Adhesion G protein-coupled receptor A1 (ADGRA1) in Homo sapiens [Q86SQ6]

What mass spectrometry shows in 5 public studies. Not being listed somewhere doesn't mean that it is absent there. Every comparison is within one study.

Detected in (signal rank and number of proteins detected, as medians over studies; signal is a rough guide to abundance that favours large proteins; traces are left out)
hippocampus  rank 1700 of 5300 (1 study)
iPSC-derived dopaminergic neurons  rank 2800 of 8800 (1 study)
CA1 region of hippocampus  rank 2800 of 5300 (1 study)
AGS cells  rank 3400 of 5200 (2 studies, 3300 to 3500)
prefrontal cortex  rank 5200 of 8500 (1 study)